# Mus musculus Dnajc3 DnaJ homolog subfamily C member 3 (entries 1 to 213 of 426)

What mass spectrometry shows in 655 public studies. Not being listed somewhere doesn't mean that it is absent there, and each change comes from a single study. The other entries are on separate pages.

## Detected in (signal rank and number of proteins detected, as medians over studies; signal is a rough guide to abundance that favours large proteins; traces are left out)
• lacrimal gland [#93 of 1500 (1 study)]
• prostate [#140 of 3100 (2 studies, 81 to 210)]
• pancreatic beta cells [#160 of 2700 (2 studies, 86 to 240)]
• pancreatic islets [#270 of 5700 (6 studies, 76 to 480)]
• N9 microglia [#310 of 6300 (1 study)]
• pancreas [#210 of 2700 (5 studies, 170 to 430)]
• tear fluid [#140 of 1300 (2 studies, 120 to 170)]
• Paneth cells (Mus musculus with Salmonella enterica) [#270 of 4600 (1 study)]
• cortical astrocytes [#340 of 6500 (1 study)]
• sublingual gland [#270 of 3900 (1 study)]
• Paneth cells [#300 of 4600 (1 study)]
• colon epithelium (Mus musculus with Citrobacter rodentium) [#360 of 6300 (1 study)]
• lung fibroblasts [#380 of 7100 (1 study)]
• submandibular gland [#320 of 3900 (1 study)]
• round spermatids [#550 of 6100 (2 studies, 440 to 650)]
• B16 cells [#530 of 5600 (1 study)]
• large intestine [#630 of 7300 (1 study)]
• cancer-associated fibroblasts [#590 of 5500 (1 study)]
• liver endothelial cells [#550 of 4100 (1 study)]
• alveolar type 2 cells [#560 of 3700 (1 study)]
• colon epithelial cells [#620 of 4700 (5 studies, 310 to 2600)]
• hepatocytes [#650 of 4900 (4 studies, 310 to 800)]
• MIN6 cells [#700 of 5600 (2 studies, 560 to 840)]
• forebrain [#830 of 7600 (1 study)]
• gonadal adipose tissue [#770 of 6400 (1 study)]
• tenocytes [#780 of 6200 (1 study)]
• lymph node T cells [#850 of 7000 (1 study)]
• splenic red pulp macrophages [#820 of 6400 (1 study)]
• podocytes [#760 of 5500 (2 studies, 700 to 820)]
• peritoneal macrophages [#870 of 6800 (1 study)]
• gastric epithelial cells [#700 of 4400 (1 study)]
• glomeruli [#1100 of 9700 (1 study)]
• testis [#790 of 5500 (8 studies, middle half 560 to 920)]
• immortalized macrophages [#760 of 4900 (1 study)]
• γδT17 cells [#910 of 6100 (1 study)]
• Th17 cells [#910 of 6000 (1 study)]
• spermatocytes [#980 of 7000 (1 study)]
• Hoxb8-FL cells [#600 of 2600 (1 study)]
• B16-F10 cells [#1000 of 7400 (1 study)]
• fibroblasts [#960 of 6400 (2 studies, 860 to 1100)]
• blood progenitor cells [#1100 of 8300 (1 study)]
• liver sinusoidal endothelial cells [#980 of 6500 (1 study)]
• liver [#840 of 4800 (91 studies, middle half 660 to 1100)]
• natural killer cells [#830 of 4600 (2 studies, 780 to 880)]
• NSC-34 cells [#980 of 6300 (1 study)]
• kidney glomerulus [#1200 of 8800 (1 study)]
• J774A.1 cells [#960 of 5900 (1 study)]
• lymph node fibroblastic reticular cells [#660 of 2800 (1 study)]
• late 2-cell embryo [#920 of 5200 (2 studies, 740 to 1100)]
• germinal vesicle oocytes [#790 of 3800 (2 studies, 630 to 950)]
• oocytes [#680 of 2800 (6 studies, 190 to 2400)]
• pericytes [#920 of 5000 (1 study)]
• small intestine epithelium [#850 of 4200 (2 studies, 810 to 900)]
• MII oocytes [#950 of 5200 (3 studies, 880 to 1100)]
• intestinal epithelial cells [#1100 of 7300 (1 study)]
• late 1-cell embryo [#950 of 5200 (2 studies, 820 to 1100)]
• primary myoblasts [#860 of 4100 (1 study)]
• calvarial osteoblasts [#940 of 4800 (1 study)]
• seminal vesicle [#330 of 560 (1 study)]
• KP-1 cells [#840 of 3600 (1 study)]
• lung [#1100 of 5700 (19 studies, middle half 910 to 1500)]
• macrophages [#1000 of 5500 (2 studies)]
• type II pneumocytes [#560 of 1600 (1 study)]
• bone marrow-derived macrophages [#1000 of 5100 (11 studies, middle half 630 to 1500)]
• cardiac endothelial cells [#660 of 2100 (1 study)]
• spinal cord neural stem cells [#1100 of 5400 (1 study)]
• ovary [#1200 of 6900 (2 studies, 1200 to 1300)]
• pancreatic epithelial cells [#1100 of 5400 (1 study)]
• cultured microglia [#1200 of 7000 (1 study)]
• granulosa cells [#840 of 3200 (1 study)]
• cecal submucosal edema [#680 of 2100 (1 study)]
• KPK cells [#910 of 3700 (1 study)]
• stomach [#1300 of 7700 (3 studies, 590 to 1500)]
• T cells [#1200 of 6100 (3 studies, 950 to 1800)]
• peritoneal exudate cells [#1000 of 4700 (1 study)]
• embryo head [#1300 of 7400 (1 study)]
• Th2 cells [#1300 of 7200 (2 studies, 1200 to 1500)]
• Neuro-2a cells [#1300 of 6900 (3 studies, 1100 to 1800)]
• hematopoietic progenitor cells [#1300 of 6600 (1 study)]
• MEF cells [#1100 of 5100 (1 study)]
• saliva [#840 of 2700 (1 study)]
• lung adenocarcinoma cells [#1200 of 5500 (1 study)]
• small intestine [#1200 of 6000 (2 studies, 580 to 1900)]
• diaphragm [#1300 of 6100 (1 study)]
• dorsal root ganglion macrophages [#710 of 1900 (1 study)]
• preosteoclasts [#1200 of 5600 (1 study)]
• RAW264.7 cells [#1200 of 5100 (4 studies, 230 to 1600)]
• Y1 cells [#980 of 3400 (1 study)]
• cerebrospinal fluid [#740 of 1900 (3 studies, 540 to 1400)]
• gonadal white adipocytes [#1500 of 7600 (1 study)]
• ML-1 cells [#1400 of 7000 (1 study)]
• CD4+ T cells [#1400 of 7100 (7 studies, 1100 to 1800)]
• visceral adipose tissue [#1300 of 6300 (2 studies, 740 to 2000)]
• spleen [#1400 of 6300 (12 studies, middle half 830 to 1900)]
• bone marrow inflammatory monocytes [#1400 of 6700 (1 study)]
• thymus [#1500 of 7800 (3 studies, 1200 to 1700)]
• Purkinje cells [#880 of 2600 (1 study)]
• activated splenocytes [#1200 of 5000 (1 study)]
• ileum [#1300 of 6100 (1 study)]
• cytotoxic T cells [#1400 of 6600 (5 studies, 1100 to 2400)]
• skin fibroblasts [#1300 of 5400 (1 study)]
• heart left ventricle [#1200 of 5000 (3 studies, 1100 to 2100)]
• CD8+ T cells [#1400 of 6500 (14 studies, middle half 950 to 1900)]
• NIH-3T3 cells [#1300 of 5300 (6 studies, 680 to 2100)]
• cardiac outflow tract [#1400 of 6200 (1 study)]
• Hoxb8 progenitor cells [#1200 of 4800 (1 study)]
• intestine [#1500 of 7600 (3 studies, 650 to 3000)]
• oocytes and preimplantation embryos [#910 of 2600 (1 study)]
• brain endothelial cells [#1200 of 4300 (5 studies, 600 to 1900)]
• forebrain excitatory neurons [#1200 of 4700 (1 study)]
• spinal cord macrophages [#1600 of 8400 (1 study)]
• glomerular endothelial cells [#1100 of 4000 (1 study)]
• blood basophils [#1100 of 3700 (1 study)]
• microglia [#1400 of 6000 (9 studies, middle half 1400 to 1700)]
• kidney tubules [#1400 of 6100 (2 studies, 1200 to 1600)]
• embryonic fibroblasts [#1300 of 5000 (25 studies, middle half 860 to 1600)]
• dorsal root ganglion [#1600 of 7900 (3 studies, 700 to 1700)]
• sperm [#1200 of 4200 (3 studies, 210 to 1300)]
• C2C12 cells [#1400 of 6100 (2 studies, 1300 to 1600)]
• epididymal white adipose tissue [#1300 of 4800 (5 studies, 480 to 1900)]
• proximal colon [#1400 of 5900 (1 study)]
• colon [#1100 of 3400 (11 studies, middle half 960 to 1600)]
• aorta [#1100 of 3600 (3 studies, 1100 to 1300)]
• primary hepatocytes [#1300 of 4900 (2 studies, 850 to 1800)]
• anterior presomitic mesoderm [#1600 of 7500 (1 study)]
• thalamus [#1800 of 8800 (1 study)]
• glomerulus [#1400 of 5100 (4 studies, 760 to 1800)]
• muscle [#1100 of 3500 (2 studies, 940 to 1300)]
• posterior presomitic mesoderm [#1600 of 7400 (1 study)]
• kidney [#1400 of 5100 (26 studies, middle half 1000 to 1800)]
• MutuDC cells [#1500 of 6400 (1 study)]
• bone marrow-derived dendritic cells [#1000 of 2900 (2 studies, 1000 to 1100)]
• somites [#1700 of 7500 (1 study)]
• tendon [#1200 of 3600 (1 study)]
• Hoxb8-derived macrophages [#1400 of 5100 (2 studies, 1100 to 1600)]
• osteoclasts [#1100 of 3400 (1 study)]
• pulmonary artery smooth muscle cells [#910 of 2200 (1 study)]
• thoracic aorta [#1700 of 7900 (1 study)]
• aortic arch [#810 of 1700 (1 study)]
• bone marrow [#1300 of 4400 (4 studies, 640 to 2400)]
• leukemia stem cells [#1500 of 6100 (2 studies, 1300 to 1800)]
• abscess interface (Mus musculus with Staphylococcus aureus) [#940 of 2200 (1 study)]
• naive CD4+ T cells [#1300 of 3800 (3 studies, 480 to 1900)]
• liver-recruited macrophages [#1400 of 4600 (1 study)]
• blood myeloid cells [#1600 of 6000 (1 study)]
• embryo [#1500 of 5400 (2 studies, 670 to 2300)]
• activated CD4+ T cells [#1400 of 4600 (2 studies, 1200 to 1600)]
• MPC3 cells [#1000 of 2500 (1 study)]
• cultured hippocampal neurons [#1400 of 4400 (1 study)]
• AML cells [#1600 of 5600 (1 study)]
• Ba/F3 cells [#1500 of 4900 (3 studies, 1400 to 2200)]
• Hoxb8-derived neutrophils [#1300 of 3900 (1 study)]
• 2-cell embryo [#910 of 1800 (2 studies, 880 to 940)]
• T-cell blasts [#1400 of 4100 (1 study)]
• cecum [#1400 of 4200 (1 study)]
• cortical cultures (Mus musculus with Human alphaherpesvirus 1) [#1400 of 4100 (1 study)]
• peritoneal mast cells [#1500 of 4700 (1 study)]
• subcutaneous white adipose tissue [#1700 of 6100 (3 studies, 760 to 2000)]
• intestinal organoids [#1500 of 4600 (3 studies, 1200 to 1500)]
• bone marrow-derived dendritic cells (Mus musculus with Murine coronavirus) [#1100 of 2600 (1 study)]
• distal colon [#1700 of 6000 (1 study)]
• bEnd.3 cells [#1600 of 5300 (2 studies)]
• tibialis anterior muscle [#1200 of 3000 (1 study)]
• kidney abscess (Mus musculus with Staphylococcus aureus) [#1000 of 2100 (1 study)]
• jejunum [#1600 of 5400 (3 studies, 1200 to 2100)]
• mesangial cells [#1300 of 3500 (1 study)]
• lung tumor [#1600 of 5000 (2 studies, 1000 to 2100)]
• lens [#1200 of 3200 (1 study)]
• sciatic nerve [#1800 of 6400 (5 studies, 1600 to 2200)]
• bone marrow monocytes [#1400 of 4100 (1 study)]
• activated B cells [#2000 of 7800 (2 studies, 1800 to 2100)]
• LLC cells [#1700 of 5500 (1 study)]
• spinal cord stem cell cultures [#1600 of 4900 (1 study)]
• BMA3.1A7 cells [#1700 of 5500 (1 study)]
• neuroblastoma tumor [#2000 of 8200 (2 studies, 1800 to 2300)]
• colon (Mus musculus with Citrobacter rodentium) [#1600 of 4700 (1 study)]
• mIMCD-3 cells [#1600 of 5100 (2 studies, 1400 to 1800)]
• metaphase II oocytes [#920 of 1600 (1 study)]
• femur [#1400 of 3700 (2 studies, 500 to 2300)]
• subcutaneous adipose tissue [#1800 of 6200 (2 studies, 1400 to 2200)]
• 1-cell embryo [#1000 of 2000 (2 studies, 920 to 1100)]
• circle of Willis [#1500 of 4000 (1 study)]
• cardiomyocytes [#1800 of 5800 (2 studies, 1700 to 1800)]
• kidney medullary cells [#1500 of 4200 (1 study)]
• intestinal crypts [#1400 of 3800 (2 studies, 1400 to 1500)]
• AML12 cells [#1800 of 5800 (2 studies, 1500 to 2100)]
• cortical cultures [#1500 of 4200 (1 study)]
• cortical thymic epithelial cells [#1300 of 2900 (1 study)]
• skin [#1800 of 5500 (2 studies, 1300 to 2200)]
• pancreatic cancer organoids [#1700 of 5100 (1 study)]
• striatum [#2000 of 7200 (4 studies, 610 to 3200)]
• reprogrammed hepatocytes [#1500 of 3800 (1 study)]
• IMG microglial cells [#2100 of 7700 (2 studies, 1600 to 2600)]
• RAW264.7 cells (Mus musculus with Streptococcus suis) [#1300 of 2800 (1 study)]
• MH22a cells [#1900 of 6300 (1 study)]
• adipose tissue [#1900 of 6500 (1 study)]
• paw skin [#2000 of 6900 (2 studies, 1800 to 2200)]
• B cells [#1900 of 6000 (3 studies, 1600 to 2800)]
• iKras PDAC cells [#1800 of 5100 (1 study)]
• colonic mucus [#960 of 1500 (1 study)]
• mast cells [#2000 of 6600 (1 study)]
• E0771 cells [#1900 of 6000 (1 study)]
• muscle-tendon junction [#1500 of 3400 (1 study)]
• cortical neurons (Mus musculus with West Nile virus) [#1800 of 4800 (1 study)]
• activated T cells [#1200 of 2300 (1 study)]
• 4-cell embryo [#1100 of 2000 (3 studies, 940 to 1300)]
• midbrain [#1800 of 5100 (1 study)]
• 3T3-L1 adipocytes [#1400 of 3000 (1 study)]
• GT1-7 cells [#1600 of 3700 (1 study)]
• superior mesenteric artery [#1300 of 2400 (1 study)]
• bone marrow neutrophils [#1700 of 4000 (3 studies, 1000 to 1800)]
• immortalized bone marrow-derived macrophages [#1800 of 4800 (4 studies, 1400 to 2300)]
• right atrium [#2000 of 5500 (2 studies, 1700 to 2300)]